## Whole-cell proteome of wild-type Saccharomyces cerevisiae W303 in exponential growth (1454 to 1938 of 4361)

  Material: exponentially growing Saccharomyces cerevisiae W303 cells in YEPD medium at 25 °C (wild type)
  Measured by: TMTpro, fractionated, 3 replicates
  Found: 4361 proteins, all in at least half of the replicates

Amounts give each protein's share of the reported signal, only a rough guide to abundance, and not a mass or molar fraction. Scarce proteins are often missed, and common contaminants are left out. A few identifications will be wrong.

symbol	accession	protein	share (%)
GAR1	P28007	H/ACA ribonucleoprotein complex subunit GAR1	0.018
HIS6	P40545	1-(5-phosphoribosyl)-5-[(5-phosphoribosylamino)methylideneamino] imidazole-4-carboxamide isomerase	0.018
KIN1	P13185	Serine/threonine protein kinase KIN1	0.018
NDC1	P32500	Nucleoporin NDC1	0.018
YMR196W	Q04336	Uncharacterized protein YMR196W	0.018
RBK1	P25332	Ribokinase	0.018
ITC1	P53125	Imitation switch two complex protein 1	0.018
IRA1	P18963	Inhibitory regulator protein IRA1	0.018
YML6	P51998	Large ribosomal subunit protein uL4m	0.018
SCW4	P53334	Probable family 17 glucosidase SCW4	0.018
SMC2	P38989	Structural maintenance of chromosomes protein 2	0.018
SEC1	P30619	Protein transport protein SEC1	0.018
TIM17	P39515	Mitochondrial import inner membrane translocase subunit TIM17	0.018
RSM24	Q03976	Small ribosomal subunit protein mS35	0.018
KAP114	P53067	Importin subunit beta-5	0.018
COG6	P53959	Conserved oligomeric Golgi complex subunit 6	0.018
GCD7	P32502	Translation initiation factor eIF2B subunit beta	0.018
RTT107	P38850	Regulator of Ty1 transposition protein 107	0.018
LYS20	P48570	Homocitrate synthase, cytosolic isozyme	0.018
EXG1	P23776	Glucan 1,3-beta-glucosidase I/II	0.018
SUM1	P46676	Suppressor of mar1-1 protein	0.018
POL12	P38121	DNA polymerase alpha subunit B	0.018
YOP1	Q12402	Protein YOP1	0.018
CYC3	P06182	Holocytochrome-c synthase	0.018
NAR1	P23503	Cytosolic Fe-S cluster assembly factor NAR1	0.018
RTG2	P32608	Retrograde regulation protein 2	0.018
HSP12	P22943	12 kDa heat shock protein	0.018
KTR6	P54070	Mannosyltransferase KTR6	0.018
EXP1	Q07541	ER export of PMA1 protein 1	0.018
EMC2	P47133	ER membrane protein complex subunit 2	0.018
VAC14	Q06708	Vacuole morphology and inheritance protein 14	0.018
STE20	Q03497	Serine/threonine-protein kinase STE20	0.018
UBX4	P54730	UBX domain-containing protein 4	0.018
SSO1	P32867	Protein SSO1	0.018
RFC3	P38629	Replication factor C subunit 3	0.018
CDC50	P25656	Phospholipid-transporting ATPase accessory subunit CDC50	0.018
UME1	Q03010	Transcriptional regulatory protein UME1	0.018
VPS45	P38932	Vacuolar protein sorting-associated protein 45	0.018
YJU3	P28321	Monoglyceride lipase	0.018
YGR111W	P53265	Uncharacterized protein YGR111W	0.018
GAL11	P19659	Mediator of RNA polymerase II transcription subunit 15	0.018
SDH2	P21801	Succinate dehydrogenase [ubiquinone] iron-sulfur subunit, mitochondrial	0.018
ARC18	Q05933	Actin-related protein 2/3 complex subunit 3	0.018
CYT1	P07143	Cytochrome c1, heme protein, mitochondrial	0.018
YER134C	P40081	Putative magnesium-dependent phosphatase YER134C	0.018
MNS1	P32906	Endoplasmic reticulum mannosyl-oligosaccharide 1,2-alpha-mannosidase	0.018
KIN4	Q01919	Serine/threonine-protein kinase KIN4	0.018
PRC1	P00729	Carboxypeptidase Y	0.018
MRM1	P25270	rRNA methyltransferase 1, mitochondrial	0.018
GET4	Q12125	Golgi to ER traffic protein 4	0.018
UBP12	P39538	Ubiquitin carboxyl-terminal hydrolase 12	0.017
LOS1	P33418	Exportin-T	0.017
YSH1	Q06224	Endoribonuclease YSH1	0.017
SGM1	P47166	Protein SGM1	0.017
STE2	D6VTK4	Pheromone alpha factor receptor	0.017
SMF3	Q12078	Iron transporter SMF3	0.017
STE6	P12866	Alpha-factor-transporting ATPase	0.017
MDG1	P53885	Signal transduction protein MDG1	0.017
LYP1	P32487	Lysine-specific permease	0.017
IRR1	P40541	Cohesin subunit SCC3	0.017
AIM17	P23180	Probable oxidoreductase AIM17	0.017
PRE8	P23639	Proteasome subunit alpha type-2	0.017
SBH1	P52870	Protein transport protein SBH1	0.017
KOG1	P38873	Target of rapamycin complex 1 subunit KOG1	0.017
CDC73	Q06697	Cell division control protein 73	0.017
CTR86	P25355	Ataxin-10 homolog	0.017
MDR1	P53258	GTPase-activating protein GYP2	0.017
ARL3	Q02804	ADP-ribosylation factor-like protein 3	0.017
TMA16	Q08687	Translation machinery-associated protein 16	0.017
RIM2	P38127	Mitochondrial pyrimidine nucleotide transporter RIM2	0.017
UFD1	P53044	Ubiquitin fusion degradation protein 1	0.017
GOS1	P38736	Golgi SNAP receptor complex member 1	0.017
IRA2	P19158	Inhibitory regulator protein IRA2	0.017
MRPS35	P53292	Small ribosomal subunit protein mS45	0.017
PDR17	P53844	Phosphatidylinositol transfer protein PDR17	0.017
DLD2	P46681	D-2-hydroxyglutarate--pyruvate transhydrogenase DLD2	0.017
FAR8	Q05040	Factor arrest protein 8	0.017
SML1	Q04964	Ribonucleotide reductase inhibitor protein SML1	0.017
SFB2	P53953	SED5-binding protein 2	0.017
ERG29	P40207	Ergosterol biosynthesis protein 29	0.017
RSM7	P47150	Small ribosomal subunit protein uS7m	0.017
RRP36	Q12481	rRNA biogenesis protein RRP36	0.017
HOC1	P47124	Putative glycosyltransferase HOC1	0.017
RKM1	Q08961	Ribosomal lysine N-methyltransferase 1	0.017
FZO1	P38297	Mitofusin FZO1	0.017
PIC2	P40035	Mitochondrial phosphate carrier protein 2	0.017
ACL4	Q03771	Assembly chaperone of RPL4	0.017
GLC7	P32598	Serine/threonine-protein phosphatase PP1-2	0.017
RVS167	P39743	Reduced viability upon starvation protein 167	0.017
MVP1	P40959	Sorting nexin MVP1	0.017
PRS1	P32895	Ribose-phosphate pyrophosphokinase 1	0.017
TWF1	P53250	Twinfilin-1	0.017
VPS27	P40343	Vacuolar protein sorting-associated protein 27	0.017
ERG28	P40030	Ergosterol biosynthetic protein 28	0.017
TOM40	P23644	Mitochondrial import receptor subunit TOM40	0.017
TFC4	P33339	Transcription factor tau 131 kDa subunit	0.017
OST3	P48439	Dolichyl-diphosphooligosaccharide--protein glycosyltransferase subunit 3	0.017
NQM1	P53228	Transaldolase NQM1	0.017
SLK19	Q08581	Kinetochore protein SLK19	0.017
ALE1	Q08548	Lysophospholipid acyltransferase	0.017
HPT1	Q04178	Hypoxanthine-guanine phosphoribosyltransferase	0.017
NTF2	P33331	Nuclear transport factor 2	0.017
YVH1	Q02256	Tyrosine-protein phosphatase YVH1	0.017
LEU9	Q12166	2-isopropylmalate synthase 2, mitochondrial	0.017
RPL37A	P49166	Large ribosomal subunit protein eL37A	0.017
REX4	Q08237	RNA exonuclease 4	0.017
ENT2	Q05785	Epsin-2	0.017
NOP6	Q07623	Nucleolar protein 6	0.017
PRE1	P22141	Proteasome subunit beta type-4	0.016
IOC3	P43596	ISWI one complex protein 3	0.016
PRP2	P20095	Pre-mRNA-splicing factor ATP-dependent RNA helicase-like protein PRP2	0.016
ERP2	P39704	Protein ERP2	0.016
PEX11	Q12462	Peroxisomal membrane protein PMP27	0.016
CLC1	P17891	Clathrin light chain	0.016
REF2	P42073	RNA end formation protein 2	0.016
RPL39	P04650	Large ribosomal subunit protein eL39	0.016
PSG1	P36081	PMA1 stabilization in the Golgi protein 1	0.016
TRM11	Q12463	tRNA (guanine(10)-N(2))-methyltransferase	0.016
PET123	P17558	Small ribosomal subunit protein mS26	0.016
PKC1	P24583	Protein kinase C-like 1	0.016
INH1	P01097	F(1)-ATPase inhibitor IF(1), mitochondrial	0.016
CIR1	P42940	Probable electron transfer flavoprotein subunit beta	0.016
ATF2	P53296	Alcohol O-acetyltransferase 2	0.016
LYS1	P38998	Saccharopine dehydrogenase [NAD(+), L-lysine-forming]	0.016
SPC110	P32380	Spindle pole body component 110	0.016
SAP185	P40856	SIT4-associating protein SAP185	0.016
TYR1	P20049	Prephenate dehydrogenase [NADP(+)]	0.016
COG5	P53951	Conserved oligomeric Golgi complex subunit 5	0.016
DRS2	P39524	Phospholipid-transporting ATPase DRS2	0.016
MRPL22	P53881	Large ribosomal subunit protein uL22m	0.016
HEM14	P40012	Protoporphyrinogen oxidase	0.016
GRX1	P25373	Glutaredoxin-1	0.016
YIM1	P28625	Protein YIM1	0.016
MRPL1	Q04599	Large ribosomal subunit protein uL1m	0.016
YOR131C	Q12486	Uncharacterized hydrolase YOR131C	0.016
GCN3	P14741	Translation initiation factor eIF2B subunit alpha	0.016
CBC2	Q08920	Nuclear cap-binding protein subunit 2	0.016
EXO70	P19658	Exocyst complex component EXO70	0.016
SEH1	P53011	Nucleoporin SEH1	0.016
SLX9	P53251	Ribosome biogenesis protein SLX9	0.016
CNA1	P23287	Serine/threonine-protein phosphatase 2B catalytic subunit A1	0.016
FUI1	P38196	Uridine permease	0.016
SMM1	P53720	tRNA-dihydrouridine(20) synthase [NAD(P)+]	0.016
TY2B-DR2	Q03494	Transposon Ty2-DR2 Gag-Pol polyprotein	0.016
AIP1	P46680	Actin-interacting protein 1	0.016
KIN2	P13186	Serine/threonine-protein kinase KIN2	0.016
AVL9	Q12500	Late secretory pathway protein AVL9	0.016
CAP2	P13517	F-actin-capping protein subunit beta	0.016
MSP1	P28737	Outer mitochondrial transmembrane helix translocase	0.016
APD1	P38281	Actin patches distal protein 1	0.016
MTF2	P10849	Mitochondrial translation factor 2	0.016
FAL1	Q12099	ATP-dependent RNA helicase FAL1	0.016
NCE102	Q12207	Non-classical export protein 2	0.016
CAB1	Q04430	Pantothenate kinase CAB1	0.016
YMR124W	P39523	Uncharacterized protein YMR124W	0.016
TDA3	P38758	Putative oxidoreductase TDA3	0.016
NBR9	Q08954	Endonuclease NBR9	0.016
CHA1	P25379	Catabolic L-serine/threonine dehydratase	0.016
MRPS9	P38120	Small ribosomal subunit protein uS9m	0.016
SEC3	P33332	Exocyst complex component SEC3	0.016
COX2	P00410	Cytochrome c oxidase subunit 2	0.016
KAP104	P38217	Importin subunit beta-2	0.016
KSP1	P38691	Serine/threonine-protein kinase KSP1	0.016
COG8	Q04632	Conserved oligomeric Golgi complex subunit 8	0.016
FMP42	Q04991	Protein FMP42	0.016
TAF6	P53040	SAGA complex/transcription factor TFIID complex subunit TAF6	0.016
SEC5	P89102	Exocyst complex component SEC5	0.016
PRE2	P30656	Proteasome subunit beta type-5	0.016
TRS31	Q03337	Trafficking protein particle complex subunit 31	0.016
LRP1	P38801	Exosome complex protein LRP1	0.016
RPM2	Q02773	Ribonuclease P protein component, mitochondrial	0.016
MRP1	P10662	Small ribosomal subunit protein mS43	0.016
APM1	Q00776	AP-1 complex subunit mu-1-I	0.016
EFG1	Q3E705	rRNA-processing protein EFG1	0.016
GRE2	Q12068	NADPH-dependent methylglyoxal reductase GRE2	0.016
BAP2	P38084	Leu/Val/Ile amino-acid permease	0.016
BNI4	P53858	Protein BNI4	0.016
GCV2	P49095	Glycine dehydrogenase (decarboxylating), mitochondrial	0.016
TIM13	P53299	Mitochondrial import inner membrane translocase subunit TIM13	0.016
ZRT3	P34240	Zinc-regulated transporter 3	0.016
IMG2	P25642	Large ribosomal subunit protein mL49	0.016
RPP1	P38786	Ribonuclease P/MRP protein subunit RPP1	0.015
GLE2	P40066	mRNA export factor GLE2	0.015
TOF2	Q02208	Topoisomerase 1-associated factor 2	0.015
RRP1	P35178	Ribosomal RNA-processing protein 1	0.015
ALG2	P43636	Alpha-1,3/1,6-mannosyltransferase ALG2	0.015
TMA22	P47089	Translation machinery-associated protein 22	0.015
SEC28	P40509	Coatomer subunit epsilon	0.015
PTH2	P34222	Peptidyl-tRNA hydrolase 2	0.015
ECM1	P39715	Shuttling pre-60S factor ECM1	0.015
SEC15	P22224	Exocyst complex component SEC15	0.015
HRD3	Q05787	ERAD-associated E3 ubiquitin-protein ligase component HRD3	0.015
YBL055C	P34220	Deoxyribonuclease Tat-D	0.015
RQC1	Q05468	Ribosome quality control complex subunit 1	0.015
PIK1	P39104	Phosphatidylinositol 4-kinase PIK1	0.015
RIO1	Q12196	Serine/threonine-protein kinase RIO1	0.015
YGR017W	P53210	Uncharacterized protein YGR017W	0.015
RSM10	Q03201	Small ribosomal subunit protein uS10m	0.015
DAP2	P18962	Dipeptidyl aminopeptidase B	0.015
TAO3	P40468	Cell morphogenesis protein PAG1	0.015
PHO5	P00635	Repressible acid phosphatase	0.015
NSG1	P38837	Protein NSG1	0.015
ATP11	P32453	Protein ATP11, mitochondrial	0.015
YJL068C	P40363	S-formylglutathione hydrolase	0.015
PRE4	P30657	Proteasome subunit beta type-7	0.015
FCY2	P17064	Purine-cytosine permease FCY2	0.015
SOP4	P39543	Protein SOP4	0.015
LSM6	Q06406	LSM complex subunit LSM6	0.015
SPO14	P36126	Phospholipase D1	0.015
COQ6	P53318	Ubiquinone biosynthesis monooxygenase COQ6, mitochondrial	0.015
SEC72	P39742	Translocation protein SEC72	0.015
MET12	P46151	Methylenetetrahydrofolate reductase 1	0.015
TPM1	P17536	Tropomyosin-1	0.015
ARD1	P07347	N-terminal acetyltransferase A complex catalytic subunit ARD1	0.015
PAN3	P36102	PAN2-PAN3 deadenylation complex subunit PAN3	0.015
RSC6	P25632	Chromatin structure-remodeling complex protein RSC6	0.015
GUP1	P53154	Membrane-bound O-acyltransferase GUP1	0.015
GRX7	P38068	Monothiol glutaredoxin-7	0.015
COQ8	P27697	Atypical kinase COQ8, mitochondrial	0.015
YGK1	P53144	5'-deoxynucleotidase YGK1	0.015
GCD14	P46959	tRNA (adenine(58)-N(1))-methyltransferase catalytic subunit TRM61	0.015
SEC8	P32855	Exocyst complex component SEC8	0.015
MCY1	P53206	Putative mitochondrial cysteine synthase	0.015
CFT2	Q12102	Cleavage factor two protein 2	0.015
SCH9	P11792	Serine/threonine-protein kinase SCH9	0.015
MDL2	P33311	ATP-dependent permease MDL2, mitochondrial	0.015
HSL1	P34244	Probable serine/threonine-protein kinase HSL1	0.015
YOR283W	Q12040	Broad-specificity phosphatase YOR283W	0.015
NIF3	P53081	NGG1-interacting factor 3	0.015
SET5	P38890	Histone-lysine N-methyltransferase SET5	0.015
RTT101	P47050	Cullin-8	0.015
SKP1	P52286	Suppressor of kinetochore protein 1	0.015
MAD1	P40957	Spindle assembly checkpoint component MAD1	0.015
MRPS5	P33759	Small ribosomal subunit protein uS5m	0.015
YPT7	P32939	Ypt/Rab-type GTPase YPT7	0.015
CPR5	P35176	Peptidyl-prolyl cis-trans isomerase D	0.015
PNG1	Q02890	Peptide-N(4)-(N-acetyl-beta-glucosaminyl)asparagine amidase	0.015
PST2	Q12335	Protoplast secreted protein 2	0.015
ATG27	P46989	Autophagy-related protein 27	0.015
CDC21	P06785	Thymidylate synthase	0.015
MRP7	P12687	Large ribosomal subunit protein bL27m	0.015
SBA1	P28707	Co-chaperone protein SBA1	0.015
MAK10	Q02197	N-alpha-acetyltransferase 35, NatC auxiliary subunit	0.015
COG2	P53271	Conserved oligomeric Golgi complex subunit 2	0.015
PPM2	Q08282	tRNA wybutosine-synthesizing protein 4	0.015
BNA5	Q05979	Kynureninase	0.015
ARL1	P38116	ADP-ribosylation factor-like protein 1	0.015
HOG1	P32485	Mitogen-activated protein kinase HOG1	0.015
MAM33	P40513	Mitochondrial acidic protein MAM33	0.015
TYW3	P53177	tRNA wybutosine-synthesizing protein 3	0.015
HAL5	P38970	Serine/threonine-protein kinase HAL5	0.015
TMA7	Q3E764	Translation machinery-associated protein 7	0.015
RPD3	P32561	Histone deacetylase RPD3	0.015
PSK1	P31374	Serine/threonine-protein kinase PSK1	0.015
CAF16	P43569	CCR4-associated factor 16	0.015
BUL2	Q03758	Ubiquitin ligase-binding protein BUL2	0.015
CBP6	P07253	Cytochrome B pre-mRNA-processing protein 6	0.015
KAR3	P17119	Kinesin-like protein KAR3	0.015
VPS21	P36017	Vacuolar protein sorting-associated protein 21	0.015
AIM2	P39721	Protein AIM2	0.015
MHP1	P43638	MAP-homologous protein 1	0.015
YET3	Q07451	Endoplasmic reticulum transmembrane protein 3	0.015
YRB1	P41920	Ran-specific GTPase-activating protein 1	0.015
EMC10	Q12025	Endoplasmic reticulum membrane protein complex subunit 10	0.015
RAD27	P26793	Flap endonuclease 1	0.015
SWI6	P09959	Regulatory protein SWI6	0.015
CKB1	P43639	Casein kinase II subunit beta	0.014
KTR4	P38131	Probable mannosyltransferase KTR4	0.014
HRI1	Q05905	Protein HRI1	0.014
APL1	P27351	AP-2 complex subunit beta	0.014
LSB3	P43603	LAS seventeen-binding protein 3	0.014
CKI1	P20485	Choline kinase	0.014
STB3	Q12427	Protein STB3	0.014
ADE8	P04161	Phosphoribosylglycinamide formyltransferase	0.014
YBR053C	P38235	Uncharacterized protein YBR053C	0.014
SKG3	Q06315	Protein SKG3	0.014
COX20	Q04935	Cytochrome c oxidase assembly protein COX20, mitochondrial	0.014
MTR10	Q99189	mRNA transport regulator MTR10	0.014
RFC4	P40339	Replication factor C subunit 4	0.014
ALG12	P53730	Dol-P-Man:Man(7)GlcNAc(2)-PP-Dol alpha-1,6-mannosyltransferase	0.014
APN1	P22936	Apurinic-apyrimidinic endonuclease 1	0.014
DET1	Q99288	Broad-range acid phosphatase DET1	0.014
SED4	P25365	Putative guanine nucleotide-exchange factor SED4	0.014
CTF4	Q01454	DNA polymerase alpha-binding protein	0.014
GSY2	P27472	Glycogen [starch] synthase isoform 2	0.014
RRP17	Q04031	Ribosomal RNA-processing protein 17	0.014
UBX2	Q04228	UBX domain-containing protein 2	0.014
WWM1	P43582	WW domain-containing protein WWM1	0.014
YGP1	P38616	Protein YGP1	0.014
CAB2	P40506	Phosphopantothenate--cysteine ligase CAB2	0.014
CBK1	P53894	Serine/threonine-protein kinase CBK1	0.014
RRP15	Q06511	Ribosomal RNA-processing protein 15	0.014
ERP1	Q05359	Protein ERP1	0.014
PBR1	P53878	Uncharacterized oxidoreductase YNL181W	0.014
YRB2	P40517	Ran-specific GTPase-activating protein 2	0.014
MRPL25	P23369	Large ribosomal subunit protein mL59	0.014
AVT1	P47082	Vacuolar amino acid transporter 1	0.014
YPL245W	Q12179	Uncharacterized protein YPL245W	0.014
IGO1	P53897	mRNA stability protein IGO1	0.014
CAB3	P36076	Coenzyme A biosynthesis protein 3	0.014
GAD1	Q04792	Glutamate decarboxylase	0.014
BEM1	P29366	Bud emergence protein 1	0.014
PTA1	Q01329	Pre-tRNA-processing protein PTA1	0.014
LEO1	P38439	RNA polymerase-associated protein LEO1	0.014
ADI1	Q03677	Acireductone dioxygenase	0.014
SCJ1	P25303	DnaJ-related protein SCJ1	0.014
VAR1	P02381	Small ribosomal subunit protein uS3m	0.014
RPL24A	P04449	Large ribosomal subunit protein eL24A	0.014
IRC24	P40580	Benzil reductase ((S)-benzoin forming) IRC24	0.014
PRP40	P33203	Pre-mRNA-processing protein PRP40	0.014
SNT1	P25357	Probable DNA-binding protein SNT1	0.014
MRPL9	P31334	Large ribosomal subunit protein uL3m	0.014
ENP2	P48234	Ribosome biogenesis protein ENP2	0.014
FTR1	P40088	Plasma membrane iron permease	0.014
SQS1	P53866	Protein SQS1	0.014
YGR250C	P53316	Uncharacterized RNA-binding protein YGR250C	0.014
HXT6	P39003	High-affinity hexose transporter HXT6	0.014
YPT31	P38555	GTP-binding protein YPT31/YPT8	0.014
UBC1	P21734	Ubiquitin-conjugating enzyme E2 1	0.014
ENT4	Q07872	Epsin-4	0.014
MBP1	P39678	Transcription factor MBP1	0.014
RER2	P35196	Dehydrodolichyl diphosphate synthase complex subunit RER2	0.014
SED5	Q01590	Integral membrane protein SED5	0.014
COG3	P40094	Conserved oligomeric Golgi complex subunit 3	0.014
RIB4	P50861	6,7-dimethyl-8-ribityllumazine synthase	0.014
HLJ1	P48353	Protein HLJ1	0.014
ABZ1	P37254	Aminodeoxychorismate synthase	0.014
YCK3	P39962	Casein kinase I homolog 3	0.014
YIR035C	P40579	Uncharacterized oxidoreductase YIR035C	0.014
SET2	P46995	Histone-lysine N-methyltransferase, H3 lysine-36 specific	0.014
COQ9	Q05779	Ubiquinone biosynthesis protein COQ9, mitochondrial	0.014
ILV6	P25605	Acetolactate synthase small subunit, mitochondrial	0.014
ABD1	P32783	mRNA cap guanine-N(7) methyltransferase	0.014
RSM22	P36056	Ribosome assembly protein RSM22, mitochondrial	0.014
CDC1	P40986	Cell division control protein 1	0.014
SSD1	P24276	Protein SSD1	0.014
SRP40	P32583	Suppressor protein SRP40	0.014
UBP13	P38187	Ubiquitin carboxyl-terminal hydrolase 13	0.014
MDL1	P33310	ATP-dependent permease MDL1, mitochondrial	0.014
KAP122	P32767	Importin beta-like protein KAP122	0.014
DPB4	Q04603	DNA polymerase epsilon subunit D	0.014
AMS1	P22855	Alpha-mannosidase	0.014
RPS29B	P41058	Small ribosomal subunit protein uS14B	0.014
TRS120	Q04183	Trafficking protein particle complex II-specific subunit 120	0.014
NGL2	Q03264	RNA exonuclease NGL2	0.013
ESF2	P53743	Pre-rRNA-processing protein ESF2	0.013
MNN10	P50108	Probable alpha-1,6-mannosyltransferase MNN10	0.013
LOC1	P43586	60S ribosomal subunit assembly/export protein LOC1	0.013
PSP1	P50896	Protein PSP1	0.013
SDS23	P53172	Protein SDS23	0.013
DDI1	P40087	DNA damage-inducible protein 1	0.013
ZTA1	P38230	Probable quinone oxidoreductase	0.013
NRK1	P53915	Nicotinamide riboside kinase	0.013
ODC2	Q99297	Mitochondrial 2-oxodicarboxylate carrier 2	0.013
RTT103	Q05543	Regulator of Ty1 transposition protein 103	0.013
NAT2	P37293	Putative N-terminal acetyltransferase 2	0.013
ELO3	P40319	Fatty acid elongase 3	0.013
RGD1	P38339	RHO GTPase-activating protein RGD1	0.013
PBS2	P08018	MAP kinase kinase PBS2	0.013
SLH1	P53327	RQC trigger complex helicase SLH1	0.013
MBA1	P38300	Inner membrane mitoribosome receptor MBA1, mitochondrial	0.013
NAB6	Q03735	RNA-binding protein NAB6	0.013
PBP2	P38151	PAB1-binding protein 2	0.013
MFT1	P33441	THO complex subunit MFT1	0.013
DPH6	Q12429	Diphthine--ammonia ligase	0.013
YSC84	P32793	Protein YSC84	0.013
ECM31	P38122	3-methyl-2-oxobutanoate hydroxymethyltransferase	0.013
VPS17	P32913	Vacuolar protein sorting-associated protein 17	0.013
RET3	P53600	Coatomer subunit zeta	0.013
IMG1	P25626	Large ribosomal subunit protein bL19m	0.013
YSP2	Q06681	Membrane-anchored lipid-binding protein YSP2	0.013
GDE1	Q02979	Glycerophosphocholine phosphodiesterase GDE1	0.013
FUS3	P16892	Mitogen-activated protein kinase FUS3	0.013
CDC55	Q00362	Protein phosphatase PP2A regulatory subunit B	0.013
APE4	P38821	Aspartyl aminopeptidase 4	0.013
VPS74	Q06385	Vacuolar protein sorting-associated protein 74	0.013
YBR242W	P38331	5'-deoxynucleotidase YBR242W	0.013
BUG1	Q12191	Binder of USO1 and GRH1 protein 1	0.013
PMT3	P47190	Dolichyl-phosphate-mannose--protein mannosyltransferase 3	0.013
CYC7	P00045	Cytochrome c isoform 2	0.013
RPC25	P35718	DNA-directed RNA polymerase III subunit RPC8	0.013
PNP1	Q05788	Purine nucleoside phosphorylase	0.013
ISM1	P48526	Isoleucine--tRNA ligase, mitochondrial	0.013
HTZ1	Q12692	Histone H2A.Z	0.013
RMD9	P53140	RNA-binding protein RMD9, mitochondrial	0.013
SCW10	Q04951	Probable family 17 glucosidase SCW10	0.013
RNT1	Q02555	Ribonuclease 3	0.013
VPS53	P47061	Vacuolar protein sorting-associated protein 53	0.013
SRP14	P38985	Signal recognition particle subunit SRP14	0.013
VCX1	Q99385	Vacuolar calcium ion transporter	0.013
CTT1	P06115	Catalase T	0.013
BUD22	Q04347	Bud site selection protein 22	0.013
PEX25	Q02969	Peroxisomal membrane protein PEX25	0.013
TRZ1	P36159	Ribonuclease Z	0.013
PAC10	P48363	Prefoldin subunit 3	0.013
MGR3	Q04472	Mitochondrial inner membrane i-AAA protease supercomplex subunit MGR3	0.013
VPS35	P34110	Vacuolar protein sorting-associated protein 35	0.013
CEG1	Q01159	mRNA-capping enzyme subunit alpha	0.013
RQT4	P36119	RQC trigger complex subunit RQT4	0.013
AIM46	P38885	Altered inheritance of mitochondria protein 46, mitochondrial	0.013
AIM45	Q12480	Probable electron transfer flavoprotein subunit alpha, mitochondrial	0.013
FMP41	P53889	Oxaloacetate tautomerase FMP41, mitochondrial	0.013
RRF1	P38771	Ribosome-recycling factor, mitochondrial	0.013
SEC66	P33754	Translocation protein SEC66	0.013
YML131W	Q03102	Uncharacterized membrane protein YML131W	0.013
SLM1	P40485	Phosphatidylinositol 4,5-bisphosphate-binding protein SLM1	0.013
YDR239C	Q03780	Uncharacterized protein YDR239C	0.013
SSP120	P39931	Protein SSP120	0.013
NOP8	Q08287	60S ribosome subunit biogenesis protein NOP8	0.013
PAP2	P53632	Poly(A) RNA polymerase protein 2	0.013
SIN4	P32259	Mediator of RNA polymerase II transcription subunit 16	0.013
TOS1	P38288	Probable circularly permuted 1,3-beta-glucanase TOS1	0.013
DIC1	Q06143	Mitochondrial dicarboxylate transporter	0.013
TRS130	Q03660	Trafficking protein particle complex II-specific subunit 130	0.013
YHR127W	P38833	Uncharacterized protein YHR127W	0.013
ENT5	Q03769	Epsin-5	0.013
LCB1	P25045	Serine palmitoyltransferase 1	0.013
SNU13	P39990	13 kDa ribonucleoprotein-associated protein	0.013
YHI9	P38765	Uncharacterized isomerase YHI9	0.013
STU1	P38198	Protein STU1	0.013
SSO2	P39926	Protein SSO2	0.013
ARH1	P48360	Probable NADPH:adrenodoxin oxidoreductase, mitochondrial	0.013
MUP1	P50276	High-affinity methionine permease	0.013
GLO2	Q05584	Hydroxyacylglutathione hydrolase, cytoplasmic isozyme	0.013
UGO1	Q03327	Mitochondrial fusion and transport protein UGO1	0.013
SAC7	P17121	GTPase-activating protein SAC7	0.013
MRPL40	P36534	Large ribosomal subunit protein uL24m	0.013
RDL1	Q12305	Thiosulfate:glutathione sulfurtransferase	0.013
CAF20	P12962	Cap-associated protein CAF20	0.013
PSY2	P40164	Serine/threonine-protein phosphatase 4 regulatory subunit 3	0.013
SWP82	P43554	SWI/SNF global transcription activator complex subunit SWP82	0.013
RPB3	P16370	DNA-directed RNA polymerase II subunit RPB3	0.013
GLO1	P50107	Glyoxalase I	0.013
NUC1	P08466	Mitochondrial nuclease	0.013
DCK1	Q06409	DOCK-like protein 1	0.013
DSL1	P53847	Protein transport protein DSL1	0.013
SYO1	Q07395	Synchronized import protein 1	0.013
ACF4	P47129	Assembly-complementing factor 4	0.013
YKL063C	P35725	Uncharacterized protein YKL063C	0.013
SEC10	Q06245	Exocyst complex component SEC10	0.013
VPS54	Q12071	Vacuolar protein sorting-associated protein 54	0.013
RPS0A	P32905	Small ribosomal subunit protein uS2A	0.013
ACB1	P31787	Acyl-CoA-binding protein	0.013
LIP5	P32875	Lipoyl synthase, mitochondrial	0.013
CYR1	P08678	Adenylate cyclase	0.012
SDS22	P36047	Protein phosphatase 1 regulatory subunit SDS22	0.012
BNA6	P43619	Nicotinate-nucleotide pyrophosphorylase [carboxylating]	0.012
COA3	Q3E7B2	Cytochrome c oxidase assembly factor 3, mitochondrial	0.012
GTS1	P40956	Protein GTS1	0.012
PRP21	P32524	Pre-mRNA-splicing factor PRP21	0.012
RLP24	Q07915	Ribosome biogenesis protein RLP24	0.012
MSY1	P48527	Tyrosine--tRNA ligase, mitochondrial	0.012
CDC24	P11433	Cell division control protein 24	0.012
NHP6A	P11632	Non-histone chromosomal protein 6A	0.012
XPT1	P47165	Xanthine phosphoribosyltransferase 1	0.012
SSL2	Q00578	General transcription and DNA repair factor IIH helicase/translocase subunit XPB/SSL2	0.012
ELP4	Q02884	Elongator complex protein 4	0.012
SUA5	P32579	Threonylcarbamoyl-AMP synthase	0.012
GET1	P53192	Golgi to ER traffic protein 1	0.012
KRE5	P22023	Killer toxin-resistance protein 5	0.012
CWH43	P25618	Protein CWH43	0.012
MRPL28	P36527	Large ribosomal subunit protein mL40	0.012
SOL1	P50278	6-phosphogluconolactonase-like protein 1	0.012
ARP5	P53946	Actin-related protein 5	0.012
MIC27	P50945	MICOS complex subunit MIC27	0.012
YKR070W	P36151	Mitochondrial hydrolase YKR070W	0.012
BUD2	P33314	Inhibitory regulator protein BUD2/CLA2	0.012
REH1	Q06709	Cytoplasmic 60S subunit biogenesis factor REH1	0.012
HSE1	P38753	Class E vacuolar protein-sorting machinery protein HSE1	0.012
MRPS18	P42847	Small ribosomal subunit protein uS11m	0.012
RTC3	P38804	Restriction of telomere capping protein 3	0.012
TFC7	Q12415	Transcription factor tau 55 kDa subunit	0.012
DPB2	P24482	DNA polymerase epsilon subunit B	0.012
SLT2	Q00772	Mitogen-activated protein kinase SLT2/MPK1	0.012
ASP1	P38986	L-asparaginase 1	0.012
PRM15	Q03262	Phosphoribomutase	0.012
FBP26	P32604	Fructose-2,6-bisphosphatase	0.012
YMR090W	Q04304	UPF0659 protein YMR090W	0.012
CKS1	P20486	Cyclin-dependent kinases regulatory subunit	0.012
CYB5	P40312	Cytochrome b5	0.012
GCD2	P12754	Translation initiation factor eIF2B subunit delta	0.012
ORC4	P54791	Origin recognition complex subunit 4	0.012
DEP1	P31385	Transcriptional regulatory protein DEP1	0.012
YMC1	P32331	Mitochondrial glycine transporter YMC1	0.012
AIM3	P38266	Altered inheritance of mitochondria protein 3	0.012